**S100A16 (Protein S100-A16) in Bos taurus**

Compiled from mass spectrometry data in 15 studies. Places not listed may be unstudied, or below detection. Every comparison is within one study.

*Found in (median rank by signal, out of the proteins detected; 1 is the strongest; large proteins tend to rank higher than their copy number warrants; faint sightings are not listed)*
• myoblasts | rank 220 of 4800 (1 study)
• blastocyst | rank 470 of 2200 (2 studies, 380 to 560)
• anterior pituitary | rank 1100 of 3800 (1 study)
• endometrial epithelial cells | rank 740 of 1700 (1 study)
• rumen epithelium | rank 1200 of 3000 (1 study)
• arcuate nucleus | rank 1500 of 4300 (1 study)
• soft palate epithelial cells (Bos taurus with Foot-and-mouth disease virus) | rank 1200 of 2400 (1 study)
• submandibular gland | rank 1500 of 3100 (1 study)
• granulosa cells | rank 1900 of 4100 (1 study)
• MDBK cells | rank 1800 of 3100 (1 study)
• MDBK cells (Bos taurus with Caprine alphaherpesvirus 1) | rank 1900 of 3100 (1 study)
• testis | rank 2600 of 4400 (1 study)

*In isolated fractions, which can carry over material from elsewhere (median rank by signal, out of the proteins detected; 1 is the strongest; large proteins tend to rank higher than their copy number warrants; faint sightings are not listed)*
• rod outer segments, membranes | rank 230 of 2900 (1 study)
• lens cortex, insoluble fraction | rank 340 of 1200 (1 study)
• uterine fluid, extracellular vesicles | rank 560 of 2100 (1 study)

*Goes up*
• conventional differentiation medium vs undifferentiated myoblasts in myoblast medium [primary bovine myoblast lines derived from skeletal muscle and expanded in culture]: 1.8-fold (n=2)

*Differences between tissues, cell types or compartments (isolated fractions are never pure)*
• outer cortex region 2 vs inner cortex [insoluble fraction of lens cortex fiber cells from bovine lenses]: 4.4-fold higher (n=4)